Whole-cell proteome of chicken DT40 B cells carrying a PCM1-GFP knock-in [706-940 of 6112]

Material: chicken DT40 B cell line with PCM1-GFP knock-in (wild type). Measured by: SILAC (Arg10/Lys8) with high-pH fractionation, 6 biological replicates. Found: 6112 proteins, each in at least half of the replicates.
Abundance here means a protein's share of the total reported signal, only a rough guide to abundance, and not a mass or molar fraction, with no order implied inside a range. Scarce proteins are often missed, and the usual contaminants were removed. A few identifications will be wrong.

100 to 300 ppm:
gene,name
A0A1D5P2K1,Uncharacterized protein
A0A1D5P2Q1,Uncharacterized protein
A0A1D5P2W8,Uncharacterized protein
A0A1D5P8F9,Uncharacterized protein
A0A1D5P8J3,Uncharacterized protein
A0A1D5PF30,Uncharacterized protein
A0A1D5PFF1,Uncharacterized protein
A0A1D5PN97,Uncharacterized protein
A0A1D5PP94,"Isoform of A0A1D5PDR7, Uncharacterized protein"
A0A1D5PSN5,Uncharacterized protein
A0A1L1RKF2,"Isoform of A0A1D5PAE8, Leukotriene A(4) hydrolase"
A0A1L1RUE7,Proteasome subunit beta type
ACAA1,Uncharacterized protein
ACAD8,"Isoform of F1NNW2, Uncharacterized protein"
ACP1,Low molecular weight phosphotyrosine protein phosphatase
ACTL6A,Uncharacterized protein
ADK,"Isoform of Q5ZMK9, Uncharacterized protein"
AHSA1,Uncharacterized protein
AKR1A1,Aldo-keto reductase family 1 member A1
AKR1B1,Uncharacterized protein
ALDH7A1,Uncharacterized protein
ALPL,"Alkaline phosphatase, tissue-nonspecific isozyme"
ANKRD44,Serine/threonine-protein phosphatase 6 regulatory ankyrin repeat subunit B
ANXA11,Annexin
ANXA5,Annexin A5
AP1B1,"Isoform of A0A1D5PXH0, AP complex subunit beta"
AP2A2,Uncharacterized protein
APOB,Apolipoprotein B
ARHGAP1,Uncharacterized protein
ARPC2,Arp2/3 complex 34 kDa subunit
ARPC4,Actin-related protein 2/3 complex subunit 4
ATP1B3,Sodium/potassium-transporting ATPase subunit beta-3
ATP2A3,Sarcoplasmic/endoplasmic reticulum calcium ATPase 3
ATP5L,ATP synthase subunit g
BANF1,Uncharacterized protein
BCLAF1,Uncharacterized protein
BID,BH3-interacting domain death agonist
BPNT1,Uncharacterized protein
BTK,Tyrosine-protein kinase BTK
BYSL,Uncharacterized protein
C4H4ORF27,Uncharacterized protein
CAPZA2,F-actin-capping protein subunit alpha-2
CARS1,"Cysteine--tRNA ligase, cytoplasmic"
CCDC12,"Isoform of F6SHX2, Uncharacterized protein"
CDK13,Uncharacterized protein
CDKN2C,Uncharacterized protein
CEBPZ,Uncharacterized protein
CHCHD3,"Isoform of A0A1D5NTW0, MICOS complex subunit"
CHEK1,Serine/threonine-protein kinase Chk1
chPKCI,Protein kinase C inhibitor
CISD2,Uncharacterized protein
CLASP2,"Isoform of A0A1D5P1B0, Uncharacterized protein"
COPE,Coatomer subunit epsilon
COPG2,Coatomer subunit gamma
CPNE1,Uncharacterized protein
cpsmb7,Proteasome subunit beta type
CRLF3,Uncharacterized protein
CTH,Uncharacterized protein
CYB5A,Cytochrome b5
CYFIP2,Uncharacterized protein
CYP51,"Isoform of A0A1D5P8U8, Lanosterol 14alpha-demethylase"
DAD1,Dolichyl-diphosphooligosaccharide--protein glycosyltransferase subunit DAD1
DAPK1,Uncharacterized protein
DCTN3,Uncharacterized protein
DDOST,Dolichyl-diphosphooligosaccharide--protein glycosyltransferase 48 kDa subunit
DDX18,RNA helicase
DDX23,Uncharacterized protein
DHRS7,Uncharacterized protein
DHX30,ATP-dependent RNA helicase DHX30
DNAJC2,Uncharacterized protein
DNAJC7,Uncharacterized protein
DNM1L,Uncharacterized protein
DOCK2,Uncharacterized protein
DRG1,"Isoform of A0A1L1RN81, Uncharacterized protein"
E1C181,Uncharacterized protein
E1C6X1,Uncharacterized protein
E1C8T8,Uncharacterized protein
ECHS1,Uncharacterized protein
EFL1,Uncharacterized protein
EIF1,Eukaryotic translation initiation factor 1
EIF2A,Eukaryotic translation initiation factor 2A
EIF3I,"Isoform of A0A1L1RQW9, Eukaryotic translation initiation factor 3 subunit I"
EIF3J,Eukaryotic translation initiation factor 3 subunit J
EIF4E,Uncharacterized protein
EIF4G3,Uncharacterized protein
ELAVL1,ELAV-like protein
ELMO1,Uncharacterized protein
EMC1,ER membrane protein complex subunit 1
ERO1L,Uncharacterized protein
ERO1LB,Uncharacterized protein
ESD,"Isoform of E1BXC2, S-formylglutathione hydrolase"
EXOSC10,Uncharacterized protein
F1NLJ3,"Isoform of A0A1D5PTW8, Uncharacterized protein"
F1NYJ6,Uncharacterized protein
F1P360,Uncharacterized protein
F1P4X4,"Isoform of A0A1D5P639, Uncharacterized protein"
FEN1,Flap endonuclease 1
FKBP10,"Isoform of A0A1D5NVE4, Peptidylprolyl isomerase"
FLNB,Uncharacterized protein
GATAD2A,Uncharacterized protein
GFM1,"Elongation factor G, mitochondrial"
Gga.17450,Uncharacterized protein
Gga.19190,Uncharacterized protein
GNL3,Uncharacterized protein
GPHN,Gephyrin
GRPEL1,"Isoform of Q5ZHV6, GrpE protein homolog"
GSR,Uncharacterized protein
HBAA,Hemoglobin subunit alpha-A
HCLS1,Uncharacterized protein
HEATR1,Uncharacterized protein
HIBADH,"Isoform of A0A1D5PH80, 3-hydroxyisobutyrate dehydrogenase"
IGF2BP3,Insulin-like growth factor 2 mRNA-binding protein 3
ILF2,"Isoform of A0A1L1RPP1, Uncharacterized protein"
IMPA1,Uncharacterized protein
IPO7,Uncharacterized protein
IPO9,Importin 9
KIF5B,Kinesin-like protein
LOC100859645,Uncharacterized protein
LOC107049322,Uncharacterized protein
LOC419429,Tyrosine-protein phosphatase non-receptor type
LUC7L3,"Isoform of A0A1D5P7P5, Uncharacterized protein"
MAP2,Microtubule-associated protein
MAP2K2,Dual specificity mitogen-activated protein kinase kinase 2
MPST,Sulfurtransferase
MRPL46,Uncharacterized protein
MT-CO2,Cytochrome c oxidase subunit 2
MYO1G,Unconventional myosin-Ig
NCAPD2,"Isoform of A0A1D5P4P8, Condensin complex subunit 1"
NDUFA5,Uncharacterized protein
NDUFS3,"Isoform of A0A1D5PF35, Uncharacterized protein"
NOC2L,Uncharacterized protein
NSDHL,Uncharacterized protein
NUP107,Uncharacterized protein
NUP155,Uncharacterized protein
NUP50,Uncharacterized protein
NUP88,Uncharacterized protein
NUP98,Uncharacterized protein
NUSAP1,Nucleolar and spindle-associated protein 1
PACSIN2,Protein kinase C and casein kinase substrate in neurons protein 2
PAFAH1B1,Lissencephaly-1 homolog
PAPSS1,Uncharacterized protein
PBEF1,"Isoform of A0A1D5PWC6, Visfatin"
PBRM1,Protein polybromo-1
PDCD11,Uncharacterized protein
PDS5B,Sister chromatid cohesion protein PDS5 homolog B
PES1,Pescadillo homolog
PFDN1,"Isoform of A0A1D5PB69, Uncharacterized protein"
PFDN2,Uncharacterized protein
PFDN5,Uncharacterized protein
PGM1,"Isoform of A0A1L1RR19, Uncharacterized protein"
PGRMC2,Uncharacterized protein
PLAA,Uncharacterized protein
PM5,Uncharacterized protein
PMPCA,Uncharacterized protein
POLR2B,DNA-directed RNA polymerase subunit beta
PRKAR1A,cAMP-dependent protein kinase type I-alpha regulatory subunit
PSIP1,Lens epithelium-derived growth factor
PSMA2,Proteasome subunit alpha type
PSPC1,Paraspeckle component 1
PSPH,"Isoform of A0A1D5NTJ8, Uncharacterized protein"
PTBP1,Uncharacterized protein
PTPN1,Tyrosine-protein phosphatase non-receptor type 1
PUS7,Uncharacterized protein
RAB10,Ras-related protein Rab-10
RAB6A,Ras-related protein Rab-6A
RBM14,Uncharacterized protein
RBM25,Uncharacterized protein
RBM26,Uncharacterized protein
RBM39,Uncharacterized protein
RFC2,Replication factor C subunit 2
RFC3,Uncharacterized protein
RHOC,Rho-related GTP-binding protein RhoC
RIF1,Telomere-associated protein RIF1
RNH1,Uncharacterized protein
RNPS1,"Isoform of E1BV45, Uncharacterized protein"
ROCK1,"Isoform of A0A1D5PK41, Rho-associated protein kinase"
RP11-529K1.3,RNA helicase
RPA2,"Isoform of A0A1L1RU87, Uncharacterized protein"
RPL22L1,"Isoform of A0A1D5PSR3, Uncharacterized protein"
RPL24,"Isoform of A0A1L1RLL0, Uncharacterized protein"
RPL32,Uncharacterized protein
RRBP1,Uncharacterized protein
SAE1,Uncharacterized protein
SAR1B,Uncharacterized protein
SART3,"Isoform of A0A1D5PSP5, Uncharacterized protein"
SASH3,"Isoform of A0A1D5PCX0, Uncharacterized protein"
SDHB,"Succinate dehydrogenase [ubiquinone] iron-sulfur subunit, mitochondrial"
SEC23A,Protein transport protein Sec23A
SEC61A1,Uncharacterized protein
SEPT5,Septin
SH3BGRL,"Isoform of A0A1D5PQR4, SH3 domain-binding glutamic acid-rich-like protein"
SLC16A1,Putative uncharacterized protein
SLC25A24,Uncharacterized protein
SLC7A3,"Isoform of A0A1D5PH00, Uncharacterized protein"
SLIRP,"Isoform of A0A1D5P6Y8, Uncharacterized protein"
SMARCA2,"Isoform of E1C2F7, Uncharacterized protein"
SMARCA5,Uncharacterized protein
SMARCC1,Uncharacterized protein
SNRPB2,Uncharacterized protein
SNX1,"Isoform of F1NW87, Uncharacterized protein"
SPCS1,"Isoform of E1BX11, Uncharacterized protein"
SPEN,"Isoform of A0A1D5P140, Uncharacterized protein"
SRP54,Uncharacterized protein
SRPRB,Uncharacterized protein
SRSF3,Uncharacterized protein
STT3A,Uncharacterized protein
SUN2,Uncharacterized protein
SUPT6H,Uncharacterized protein
TBCD,Tubulin-specific chaperone D
TBL3,Uncharacterized protein
TIMM8A,Uncharacterized protein
TM9SF4,Transmembrane 9 superfamily member
TPM2,Tropomyosin beta chain
TPM4,"Isoform of A0A1D5PR98, Uncharacterized protein"
TPX2,Uncharacterized protein
TSN,Translin
TUBA3E,Tubulin alpha-8 chain
TUBB2B,Tubulin beta-2 chain
TYMS,Uncharacterized protein
UBA2,Uncharacterized protein
UBE2O,Uncharacterized protein
USP9X,Uncharacterized protein
VBP1,Prefoldin subunit 3
VPS26A,Uncharacterized protein
VPS4B,"Isoform of A0A1D5P8V8, Uncharacterized protein"
VWA8,Uncharacterized protein
WBP11,Uncharacterized protein
WDFY4,"Isoform of F1NCI0, Uncharacterized protein"
WDR12,Ribosome biogenesis protein WDR12
XPO7,Exportin-7
YBX3,Uncharacterized protein
YME1L1,"Isoform of A0A1D5P7R8, Uncharacterized protein"
YWHAQ,14-3-3 protein theta
ZC3H11A,Zinc finger CCCH domain-containing protein 11A
ZW10,Uncharacterized protein